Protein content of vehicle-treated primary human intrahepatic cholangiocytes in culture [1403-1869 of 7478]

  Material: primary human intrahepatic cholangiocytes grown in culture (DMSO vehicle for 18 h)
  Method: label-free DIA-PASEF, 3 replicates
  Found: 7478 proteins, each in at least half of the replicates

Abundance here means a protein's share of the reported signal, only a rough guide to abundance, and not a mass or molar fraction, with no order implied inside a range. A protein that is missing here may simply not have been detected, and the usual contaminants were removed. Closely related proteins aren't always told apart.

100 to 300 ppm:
  AAMDC
  ADPGK
  ALDH1B1
  AP3D1
  ARF6
  ARFGAP1
  ATP6V1E1
  ATP6V1G1
  B2M
  BCCIP
  BTF3
  CASP1
  CCDC47
  CEP170
  CLNS1A
  CNP
  COL6A1
  CTNNB1
  CZIB
  DDB1
  DDX27
  DNPEP
  DSG2
  DUSP3
  EEA1
  EEF1A2
  EMC4
  EMC8
  EMG1
  EPS15L1
  ERLIN1
  FAM114A1
  FLOT2
  FMR1
  GFUS
  GRSF1
  HEATR1
  HEXA
  HGH1
  HMGB2
  HPRT1
  HUWE1
  IPO4
  KPNA2
  KTN1
  MAP4K4
  MCM2
  MCM3
  MRPL15
  MRPL19
  MRPS27
  MTREX
  MYL9
  MYO1B
  NASP
  NECTIN2
  NHERF1
  NLN
  NNT
  NPTN
  NR2C2
  NUCB1
  NUFIP2
  NUP88
  OXCT1
  PCBD1
  PDCD10
  PFDN1
  PFKM
  PPP2CB
  PSMB3
  PSMB8
  PSMD8
  PSMG1
  PTPN21
  PXDN
  PYM1
  RAB3GAP2
  RBX1
  RFTN1
  RMDN3
  RPS6KA3
  RRAS
  RRS1
  S100A16
  SBDS
  SCD
  SEC24B
  SEC62
  SLC25A24
  SMAD3
  SMARCC1
  SNRPC
  SNX9
  STEAP3
  STK24
  SYAP1
  TARDBP
  TGFBI
  TICAM2
  TJP2
  TMED4
  TMX2
  TMX3
  TMX4
  TOMM20
  TRAPPC3
  TRPV2
  TXNL1
  UBR4
  UFL1
  VAPB
  ZC3HAV1

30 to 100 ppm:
  AAGAB
  ABCD3
  ACAA1
  ACOX1
  ACP1
  ACSL1
  ACTL6A
  ADD1
  ADI1
  ADISSP
  ADSL
  AFG3L2
  AGFG1
  AGPS
  AGTRAP
  AHCYL1
  AK1
  AKAP17A
  AKAP9
  ALDH3A2
  ALDH7A1
  ALDOC
  ALG2
  ALG5
  AMPD2
  ANKFY1
  ANKHD1
  AOX1
  AP3S1
  ARHGEF1
  ARHGEF2
  ARL1
  ASNS
  ATG3
  ATP6V1C1
  BCL2L13
  BCLAF1
  BYSL
  C11orf68
  CACNA2D1
  CAPN7
  CAT
  CAVIN3
  CBX5
  CD82
  CDCP1
  CDKN2A
  CENPE
  CEPT1
  CHD8
  CHORDC1
  CISD2
  CLPTM1
  CLUH
  COL12A1
  COL5A2
  COMT
  COPS5
  COPS6
  COX6B1
  COX6C
  CPSF6
  CRK
  CRKL
  CSK
  CSTF2
  CTBP1
  CYRIB
  DARS2
  DAZAP1
  DCTPP1
  DDRGK1
  DDX23
  DFFA
  DIS3
  DNAAF5
  DNAJC10
  DNASE2
  DNM1
  DPM3
  DR1
  DTD1
  DTYMK
  EBNA1BP2
  ECHDC1
  EDC4
  EHD3
  EIF1
  EIF2D
  EML2
  EMP3
  ENDOD1
  ENOPH1
  FAHD2A
  FAM98A
  FAP
  FDFT1
  FGF2
  FIP1L1
  FIS1
  FKBP11
  FKBP14
  FNDC3A
  FNDC3B
  FUCA2
  GADD45GIP1
  GAPVD1
  GATAD2A
  GBA1
  GBF1
  GBP1
  GBP3
  GFM1
  GGT5
  GIGYF2
  GLB1
  GLG1
  GLRX5
  GNA11
  GNA13
  GNL3
  GOLGA3
  GOLPH3
  GRB2
  GSDMD
  GSTK1
  GSTT2/GSTT2B
  H2BC11/H2BC17/H2BC3/…
  HDGF
  HEBP2
  HECTD1
  HGS
  HMOX1
  HNRNPUL1
  HSPA13
  HYPK
  IARS2
  IER3IP1
  IFI16
  IGF2BP1
  ISG15
  ITGA1
  ITPA
  ITSN1
  IVD
  IWS1
  JAK1
  KLC4
  KRAS
  KRT7
  KYAT3
  L3HYPDH
  LACTB
  LARP4
  LBR
  LMO7
  LNPK
  LPCAT1
  LRRFIP1
  LSM12
  LSM6
  LUZP1
  MACROH2A1
  MAN2B1
  MCCC2
  ME2
  MEAK7
  METAP2
  MFSD1
  MIA3
  MICAL1
  MIPEP
  MKI67
  MMAB
  MME
  MOB4
  MOSPD2
  MPDU1
  MPRIP
  MPZL1
  MRPL1
  MRPL37
  MRPL38
  MRPL58
  MRPL9
  MRPS23
  MRPS7
  MRPS9
  MT-ATP6
  MTA2
  MTCH2
  MTHFD2
  MTOR
  MVD
  MYADM
  MZT1
  NAA25
  NAE1
  NCKAP1
  NCLN
  NDUFAB1
  NDUFB1
  NDUFB8
  NECAP2
  NFU1
  NIPSNAP3A
  NRBP1
  NSA2
  NT5C
  NT5DC1
  NUDCD1
  NUDT21
  NUP107
  NUP205
  NUP98
  NXN
  OCIAD1
  OCRL
  PABPN1/BCL2L2
  PACS1
  PAF1
  PCNP
  PCYT1A
  PDE12
  PDLIM2
  PGAM5
  PGRMC1
  PICALM
  PLAA
  PLCH1
  PMM2
  PMPCA
  PNPT1
  POFUT1
  POFUT2
  POR
  PPA2
  PPAT
  PPIC
  PPP2R5C
  PRCP
  PRKAR2A
  PRKCD
  PRPS1
  PSMA2
  PSMD14
  PTK2
  PTMS
  PYCARD
  PYCR1
  RAB1B
  RAB23
  RAB27B
  RAB5A
  RAB8A
  RAB9A
  RAD50
  RALY
  RANBP3
  RBBP4
  RBM12
  RBPMS
  RCC2
  RIC8A
  RP2
  RPA1
  RRAS2
  RRM1
  RRP1
  RRP12
  SAE1
  SCCPDH
  SDF4
  SEC11A
  SEC14L2
  SEC16A
  SELENOF
  SEPTIN8
  SF3A2
  SF3A3
  SGPL1
  SGSH
  SGTB
  SH3RF1
  SKIC3
  SLC20A1
  SLC25A11
  SLC25A22
  SLC2A3
  SLK
  SNAP29
  SNRPB
  SNX6
  SNX8
  SPAG9
  STAM
  STAU1
  STK10
  STK39
  STK4
  STUB1
  SUCLA2
  SUGP2
  SYNE3
  TAP1
  TBC1D2
  TBL2
  TCAF1
  TGFB1I1
  THOP1
  TIA1
  TIAL1
  TIGAR
  TIMM50
  TIPRL
  TM9SF4
  TMEM165
  TMEM245
  TOM1
  TOMM22
  TOMM70
  TP53I3
  TRIP13
  TRMT10C
  TSG101
  TTC1
  TTC7B
  TWF2
  TXLNA
  U2AF1
  UBE2H
  UBE2L6
  UBFD1
  UBL4A
  UBL5
  UMPS
  UNC45A
  UROD
  VKORC1
  VKORC1L1
  VPS16
  WASHC5
  WDR11
  WDR12
  WDR18
  WDR36
  WDR43
  WDR77
  XPO1
  YKT6
  YME1L1
  ZC3H14
  ZC3H15
  ZPR1